## PF3D7_0216900 – Plasmodium RESA N-terminal domain-containing protein in Plasmodium falciparum

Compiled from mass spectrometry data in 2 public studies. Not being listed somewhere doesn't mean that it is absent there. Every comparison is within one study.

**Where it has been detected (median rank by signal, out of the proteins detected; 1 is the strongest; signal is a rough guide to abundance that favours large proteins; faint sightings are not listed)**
- stage V gametocytes — #1400 of 2300 (1 study)
- cultured cells — #1900 of 4100 (1 study)

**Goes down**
- Plasmodium falciparum IGP2 gametocytes in cultured human red blood cells; DPL deletion vs wild type, day 6: 3.8× (n=4)
- Plasmodium falciparum IGP2 gametocytes in cultured human red blood cells; DPL deletion vs wild type, day 9: 4.7× (n=4)
- Plasmodium falciparum IGP2 gametocytes in cultured human red blood cells; DPL deletion vs wild type, day 12: 7.2× (n=4)